== Protein abundance in Mycobacterium tuberculosis H37Rv grown in zinc-replete Sauton's medium (1 to 225 of 1575) ==

Virulent Mycobacterium tuberculosis H37Rv was grown to late log phase in chemically defined Sauton's medium supplemented with the standard 6 µM zinc. Whole bacterial proteins were digested and identified by shotgun mass spectrometry, with abundance estimated from spectral counts. This zinc-replete culture serves as the reference condition for studies of zinc starvation.

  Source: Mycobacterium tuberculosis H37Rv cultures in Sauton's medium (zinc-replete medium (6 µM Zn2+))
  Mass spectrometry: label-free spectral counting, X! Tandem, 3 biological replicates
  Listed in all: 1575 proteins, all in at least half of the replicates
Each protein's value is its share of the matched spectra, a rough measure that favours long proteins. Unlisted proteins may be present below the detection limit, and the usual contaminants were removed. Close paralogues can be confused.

1. groES (Co-chaperonin GroES)	18000 ppm
2. tuf (Elongation factor Tu)	13000 ppm
3. groEL2 (Chaperonin GroEL 2)	13000 ppm
4. ppiA (Peptidyl-prolyl cis-trans isomerase A)	9900 ppm
5. pspA (PspA protein)	9300 ppm
6. esxB (ESAT-6-like protein EsxB)	9300 ppm
7. dnaK (Chaperone protein DnaK)	8300 ppm
8. fabG4 (3-oxoacyl-[acyl-carrier-protein] reductase [NADH])	6800 ppm
9. fbpA (Diacylglycerol acyltransferase/mycolyltransferase Ag85A)	6800 ppm
10. mihF (Integration host factor)	6500 ppm
11. dlaT (Dihydrolipoyllysine-residue acetyltransferase component of pyruvate dehydrogenase complex)	6200 ppm
12. moxR1 (Chaperone MoxR1)	5800 ppm
13. wag31 (Cell wall synthesis protein Wag31)	5400 ppm
14. espR (Nucleoid-associated protein EspR)	4900 ppm
15. greA (Transcription elongation factor GreA)	4800 ppm
16. pstS1 (Phosphate-binding protein PstS 1)	4700 ppm
17. fbpC (Diacylglycerol acyltransferase/mycolyltransferase Ag85C)	4200 ppm
18. metE (5-methyltetrahydropteroyltriglutamate--homocysteine methyltransferase)	4100 ppm
19. fadD32 (Long-chain-fatty-acid--AMP ligase FadD32)	3900 ppm
20. garA (Glycogen accumulation regulator GarA)	3800 ppm
21. frr (Ribosome-recycling factor)	3800 ppm
22. TB9.4 (Conserved protein TB9.4)	3700 ppm
23. lpqH (Lipoprotein LpqH)	3700 ppm
24. Rv0148 (Putative short-chain type dehydrogenase/reductase Rv0148)	3700 ppm
25. crp (CRP-like cAMP-activated global transcriptional regulator)	3600 ppm
26. Rv1543 (Uncharacterized oxidoreductase Rv1543)	3500 ppm
27. Rv2298 (Uncharacterized oxidoreductase Rv2298)	3400 ppm
28. etfB (Electron transfer flavoprotein subunit beta)	3400 ppm
29. trxA (Thioredoxin)	3300 ppm
30. Rv2140c (UPF0098 protein Rv2140c)	3300 ppm
31. sseC1	3300 ppm
32. rplA (Large ribosomal subunit protein uL1)	3300 ppm
33. adk (Adenylate kinase)	3200 ppm
34. etfA (Electron transfer flavoprotein subunit alpha)	3200 ppm
35. fadB (Probable fatty oxidation protein FadB)	3100 ppm
36. Rv0580c (Conserved protein)	3100 ppm
37. fadD2 (Long-chain-fatty-acid--CoA ligase FadD13)	3100 ppm
38. fhaA (FHA domain-containing protein FhaA)	3000 ppm
39. Rv0088 (Uncharacterized protein Rv0088)	3000 ppm
40. metK (S-adenosylmethionine synthase)	3000 ppm
41. mpt64 (Immunogenic protein MPT64)	3000 ppm
42. katG (Catalase-peroxidase)	2900 ppm
43. hadB ((3R)-hydroxyacyl-ACP dehydratase subunit HadB)	2900 ppm
44. Rv1636 (Universal stress protein Rv1636)	2900 ppm
45. lprG (Lipoarabinomannan carrier protein LprG)	2900 ppm
46. dhmA1 (Haloalkane dehalogenase 1)	2900 ppm
47. fbpB (Diacylglycerol acyltransferase/mycolyltransferase Ag85B)	2800 ppm
48. acpM (Meromycolate extension acyl carrier protein)	2800 ppm
49. esxK (ESAT-6-like protein EsxK)	2800 ppm
50. Rv1558 (F420H(2)-dependent quinone reductase Rv1558)	2700 ppm
51. pepA (Probable serine protease PepA (Serine proteinase) (MTB32A))	2700 ppm
52. pepD (Serine protease PepD)	2600 ppm
53. tsf (Elongation factor Ts)	2600 ppm
54. cysA1 (Putative thiosulfate sulfurtransferase)	2600 ppm
55. rplQ (Large ribosomal subunit protein bL17)	2600 ppm
56. Rv2159c (Alkyl hydroperoxide reductase Rv2159c)	2600 ppm
57. sucD (Succinate--CoA ligase [ADP-forming] subunit alpha)	2600 ppm
58. sodC (Superoxide dismutase [Cu-Zn])	2600 ppm
59. rplE (Large ribosomal subunit protein uL5)	2600 ppm
60. gap (Glyceraldehyde-3-phosphate dehydrogenase)	2600 ppm
61. tgs2 (Probable diacyglycerol O-acyltransferase tgs2)	2500 ppm
62. mtb12 (Low molecular weight antigen MTB12)	2500 ppm
63. kasA (3-oxoacyl-[acyl-carrier-protein] synthase 1)	2500 ppm
64. fba (Fructose-bisphosphate aldolase)	2500 ppm
65. mdh (Malate dehydrogenase)	2500 ppm
66. atpD (ATP synthase subunit beta)	2400 ppm
67. hbhA (Heparin-binding hemagglutinin)	2400 ppm
68. apa (Alanine and proline-rich secreted protein Apa)	2400 ppm
69. Rv3224 (Possible iron-regulated short-chain dehydrogenase/reductase)	2400 ppm
70. Rv0566c (Nucleotide-binding protein Rv0566c)	2400 ppm
71. Rv1899c (Uncharacterized protein Rv1899c)	2400 ppm
72. guaB (Inosine-5'-monophosphate dehydrogenase)	2400 ppm
73. acn (Aconitate hydratase A)	2400 ppm
74. glyA1 (Serine hydroxymethyltransferase 1)	2300 ppm
75. Rv2951c (Phthiodiolone/phenolphthiodiolone dimycocerosates ketoreductase)	2300 ppm
76. htrA1 (Probable serine protease HtrA1)	2300 ppm
77. Rv1261c (F420H(2)-dependent quinone reductase Rv1261c)	2300 ppm
78. nusG (Transcription termination/antitermination protein NusG)	2300 ppm
79. tig (Trigger factor)	2300 ppm
80. lldD (Putative L-lactate dehydrogenase)	2300 ppm
81. rpoA (DNA-directed RNA polymerase subunit alpha)	2300 ppm
82. rplL (Large ribosomal subunit protein bL12)	2200 ppm
83. pgk (Phosphoglycerate kinase)	2200 ppm
84. Rv3519 (Acetoacetate decarboxylase)	2200 ppm
85. Rv1463 (Probable conserved ATP-binding protein ABC transporter)	2200 ppm
86. fadA2 (Probable acetyl-CoA acyltransferase FadA2 (3-ketoacyl-CoA thiolase) (Beta-ketothiolase))	2200 ppm
87. Rv2509 (Probable short-chain type dehydrogenase/reductase)	2200 ppm
88. clpB (Chaperone protein ClpB)	2200 ppm
89. groEL1 (Chaperonin GroEL 1)	2100 ppm
90. serA (D-3-phosphoglycerate dehydrogenase)	2100 ppm
91. rpsP (Small ribosomal subunit protein bS16)	2100 ppm
92. sppA (Possible protease IV SppA (Endopeptidase IV) (Signal peptide peptidase))	2100 ppm
93. dnaJ1 (Chaperone protein DnaJ 1)	2100 ppm
94. fadD31 (Acyl-AMP synthetase)	2100 ppm
95. esxA (6 kDa early secretory antigenic target)	2000 ppm
96. ald (Alanine dehydrogenase)	2000 ppm
97. fadA3 (Probable beta-ketoacyl CoA thiolase FadA3)	2000 ppm
98. pdxS (Pyridoxal 5'-phosphate synthase subunit PdxS)	2000 ppm
99. ndkA (Nucleoside diphosphate kinase)	2000 ppm
100. bpa (Bacterial proteasome activator)	2000 ppm
101. rplC (Large ribosomal subunit protein uL3)	2000 ppm
102. rpsE (Small ribosomal subunit protein uS5)	2000 ppm
103. rpsD (Small ribosomal subunit protein uS4)	1900 ppm
104. fadA (Putative acyltransferase Rv0859)	1900 ppm
105. Rv1871c (Conserved protein)	1900 ppm
106. Rv1245c (Putative oxidoreductase SadH)	1900 ppm
107. ceoB (Trk system potassium uptake protein TrkA)	1900 ppm
108. AL123456.3_prot_CCP46474.1_1896	1900 ppm
109. rpsA (Small ribosomal subunit protein bS1)	1800 ppm
110. lprA (Lipoprotein LprA)	1800 ppm
111. rpsB (Small ribosomal subunit protein uS2)	1800 ppm
112. TB16.3 (Conserved protein TB16.3)	1800 ppm
113. lpqE (Putative lipoprotein LpqE)	1800 ppm
114. cysQ (3'-phosphoadenosine 5'-phosphate phosphatase)	1800 ppm
115. Rv3463 (Conserved protein)	1800 ppm
116. rskA (Anti-sigma-K factor RskA)	1800 ppm
117. grpE (Protein GrpE)	1800 ppm
118. guaB1 (GMP reductase)	1700 ppm
119. hupB (DNA-binding protein HupB)	1700 ppm
120. Rv2204c (Protein Rv2204c)	1700 ppm
121. fumC (Fumarate hydratase class II)	1700 ppm
122. accA3 (Biotin-dependent acyl-coenzyme A carboxylase alpha3 subunit)	1700 ppm
123. pknD (Serine/threonine-protein kinase PknD)	1700 ppm
124. rpsH (Small ribosomal subunit protein uS8)	1700 ppm
125. ribD (Riboflavin biosynthesis protein RibD)	1700 ppm
126. ssb (Single-stranded DNA-binding protein)	1700 ppm
127. echA6 (Probable enoyl-CoA hydratase EchA6)	1700 ppm
128. dapD (2,3,4,5-tetrahydropyridine-2,6-dicarboxylate N-succinyltransferase)	1700 ppm
129. prs (Ribose-phosphate pyrophosphokinase)	1700 ppm
130. cspB (Probable cold shock-like protein B CspB)	1700 ppm
131. cfp32 (Putative glyoxylase CFP32)	1600 ppm
132. Rv1488 (Uncharacterized protein Rv1488)	1600 ppm
133. rpsI (Small ribosomal subunit protein uS9)	1600 ppm
134. pks13 (Polyketide synthase Pks13)	1600 ppm
135. Rv0097 ((3R)-3-[(carboxymethyl)amino]fatty acid oxygenase/decarboxylase)	1600 ppm
136. adhC (NADP-dependent alcohol dehydrogenase C)	1600 ppm
137. rplJ (Large ribosomal subunit protein uL10)	1600 ppm
138. htdY (3-hydroxyacyl-thioester dehydratase Y)	1600 ppm
139. dapB (4-hydroxy-tetrahydrodipicolinate reductase)	1600 ppm
140. Rv3075c (Conserved protein)	1600 ppm
141. mycP5 (Mycosin-5)	1600 ppm
142. secE2 (Calcium dodecin)	1500 ppm
143. espL (ESX-1 secretion-associated protein EspL)	1500 ppm
144. proA (Gamma-glutamyl phosphate reductase)	1500 ppm
145. Rv3688c (Conserved protein)	1500 ppm
146. mce1D (Mce-family protein Mce1D)	1500 ppm
147. ispG (4-hydroxy-3-methylbut-2-en-1-yl diphosphate synthase (flavodoxin))	1500 ppm
148. htdX (3-hydroxyacyl-thioester dehydratase X)	1500 ppm
149. glnA1 (Glutamine synthetase)	1500 ppm
150. espA (ESX-1 secretion-associated protein EspA)	1500 ppm
151. Rv1919c (Conserved protein)	1500 ppm
152. nuoC (NADH-quinone oxidoreductase subunit C)	1500 ppm
153. opcA (OXPP cycle protein OpcA)	1500 ppm
154. parB (Probable chromosome-partitioning protein ParB)	1500 ppm
155. pepQ (Probable cytoplasmic peptidase PepQ)	1500 ppm
156. fas (Probable fatty acid synthase Fas (Fatty acid synthetase))	1500 ppm
157. atpA (ATP synthase subunit alpha)	1400 ppm
158. Rv1855c (Possible oxidoreductase)	1400 ppm
159. Rv1443c (Ligand-binding SRPBCC domain-containing protein)	1400 ppm
160. rpmC (Large ribosomal subunit protein uL29)	1400 ppm
161. echA21 (Possible enoyl-CoA hydratase EchA21 (Enoyl hydrase) (Unsaturated acyl-CoA hydratase) (Crotonase))	1400 ppm
162. glcB (Malate synthase G)	1400 ppm
163. cspA (Probable cold shock protein A)	1400 ppm
164. prcA (Proteasome subunit alpha)	1400 ppm
165. serC (Phosphoserine aminotransferase)	1400 ppm
166. Rv1144 (Uncharacterized oxidoreductase Rv1144)	1400 ppm
167. mviN (Probable peptidoglycan biosynthesis protein MviN)	1400 ppm
168. mhuD (Heme oxygenase (mycobilin-producing))	1400 ppm
169. msl3 (Mycolipanoate synthase)	1400 ppm
170. Rv2229c (Uncharacterized protein Rv2229c)	1400 ppm
171. rpoC (DNA-directed RNA polymerase subunit beta')	1300 ppm
172. lprF (Putative diacylated glycolipid transporter LprF)	1300 ppm
173. Rv0831c (Conserved protein)	1300 ppm
174. Rv2683 (Conserved protein)	1300 ppm
175. bfrB (Bacterioferritin BfrB)	1300 ppm
176. mpt51 (MPT51/MPB51 antigen)	1300 ppm
177. lpdC (Dihydrolipoyl dehydrogenase)	1300 ppm
178. AL123456.3_prot_CCP42979.1_95	1300 ppm
179. Rv0281 (Putative S-adenosyl-L-methionine-dependent methyltransferase Rv0281)	1300 ppm
180. echA1 (Enoyl-CoA hydratase EchA19)	1300 ppm
181. sucC (Succinate--CoA ligase [ADP-forming] subunit beta)	1300 ppm
182. clpC1 (ATP-dependent Clp protease ATP-binding subunit ClpC1)	1300 ppm
183. fadD28 (Long-chain-fatty-acid--AMP ligase FadD28)	1300 ppm
184. leuB (3-isopropylmalate dehydrogenase)	1300 ppm
185. kasB (3-oxoacyl-[acyl-carrier-protein] synthase 2)	1300 ppm
186. Rv0315 (Possible beta-1,3-glucanase)	1300 ppm
187. rplF (Large ribosomal subunit protein uL6)	1300 ppm
188. accD5 (Biotin-dependent acetyl-/propionyl-coenzyme A carboxylase beta5 subunit)	1300 ppm
189. Rv1109c (Uncharacterized protein Rv1109c)	1300 ppm
190. Rv2237A (Conserved protein)	1200 ppm
191. fadE25 (Probable acyl-CoA dehydrogenase FadE25)	1200 ppm
192. Rv1544 (Possible ketoacyl reductase)	1200 ppm
193. pgl (6-phosphogluconolactonase)	1200 ppm
194. moxR2 (Probable methanol dehydrogenase transcriptional regulatory protein MoxR2)	1200 ppm
195. hip1 (Serine protease Hip1)	1200 ppm
196. lsr2 (Nucleoid-associated protein Lsr2)	1200 ppm
197. Rv3716c (Nucleoid-associated protein Rv3716c)	1200 ppm
198. Rv0530 (Conserved protein)	1200 ppm
199. infA (Translation initiation factor IF-1)	1200 ppm
200. fgd1 (F420-dependent glucose-6-phosphate dehydrogenase)	1200 ppm
201. rpsS (Small ribosomal subunit protein uS19)	1200 ppm
202. cut6 (Carboxylesterase/lipase Culp6)	1200 ppm
203. gltA2 (Citrate synthase 1)	1200 ppm
204. Rv0183 (Monoacylglycerol lipase)	1200 ppm
205. ogt (Methylated-DNA--protein-cysteine methyltransferase)	1200 ppm
206. desA1 (Putative acyl-[acyl-carrier-protein] desaturase DesA1)	1200 ppm
207. echA3 (Probable enoyl-CoA hydratase EchA3 (Enoyl hydrase) (Unsaturated acyl-CoA hydratase) (Crotonase))	1200 ppm
208. cbs (Probable cystathionine beta-synthase Rv1077)	1200 ppm
209. dhaA (Haloalkane dehalogenase 3)	1200 ppm
210. Rv0731c (Putative S-adenosyl-L-methionine-dependent methyltransferase Rv0731c)	1200 ppm
211. espI (ESX-1 secretion-associated protein EspI)	1200 ppm
212. bcpB (Putative peroxiredoxin Rv1608c)	1200 ppm
213. icd-2 (Isocitrate dehydrogenase [NADP] 2)	1100 ppm
214. rpsG (Small ribosomal subunit protein uS7)	1100 ppm
215. mabA (3-oxoacyl-[acyl-carrier-protein] reductase MabA)	1100 ppm
216. lipN (Carboxylic ester hydrolase LipN)	1100 ppm
217. mas (Probable multifunctional mycocerosic acid synthase membrane-associated Mas)	1100 ppm
218. Rv1324 (Uncharacterized protein Rv1324)	1100 ppm
219. rpsC (Small ribosomal subunit protein uS3)	1100 ppm
220. Rv0466 (Conserved protein)	1100 ppm
221. Rv0036c (Uncharacterized protein Rv0036c)	1100 ppm
222. Rv0688 (Ferredoxin reductase)	1100 ppm
223. hns (Histone-like protein Rv3852)	1100 ppm
224. Rv3269 (Conserved protein)	1100 ppm
225. infC (Translation initiation factor IF-3)	1100 ppm

The co-chaperonin GroES, chaperonin GroEL2, DnaK and elongation factor Tu are among the most abundant proteins, as expected for actively growing bacteria. Several well-known mycobacterial antigens, including EsxB, the Ag85 mycolyltransferases, MPT64 and LpqH, also rank high. Enzymes of mycolic acid synthesis such as FabG4, FadD32, HadB and the acyl carrier protein AcpM are prominent as well.